**Probable protein kinase UbiB (ubiB), Pseudomonas aeruginosa**

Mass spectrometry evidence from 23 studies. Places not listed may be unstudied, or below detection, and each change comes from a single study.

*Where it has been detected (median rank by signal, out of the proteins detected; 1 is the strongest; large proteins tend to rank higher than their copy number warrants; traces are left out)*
* cultured cells (Pseudomonas aeruginosa with Pseudomonas phage WCHPA-P1): no. 560 of 3400 (1 study)
* cultured cells (Pseudomonas aeruginosa with Pseudomonas phage phiKZ): no. 920 of 3000 (2 studies, 550 to 1300)
* cultured cells: no. 990 of 2700 (18 studies, middle half 780 to 1300)
* pellicle biofilm: no. 840 of 1800 (1 study)
* intracellular in epithelial cells (Pseudomonas aeruginosa with Homo sapiens): no. 2400 of 4200 (1 study)

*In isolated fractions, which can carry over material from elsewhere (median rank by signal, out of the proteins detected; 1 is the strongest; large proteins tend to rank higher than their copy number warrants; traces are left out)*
* cultured cells, polyphosphate granule-enriched pellet: no. 190 of 720 (1 study)
* cultured cells, membranes: no. 760 of 3600 (1 study)

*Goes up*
* carbenicillin (4 h) vs untreated 4 h control [Pseudomonas aeruginosa clinical isolate LESB58 grown in cation-adjusted Mueller-Hinton broth]: 1.8-fold (n=4)

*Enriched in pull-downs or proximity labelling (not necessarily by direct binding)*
* heme probe IW39 vs DMSO, cells grown in minimal medium [probe-labelled, biotin-enriched proteins from Pseudomonas aeruginosa PAO1 cells]: 2.9-fold (n=4)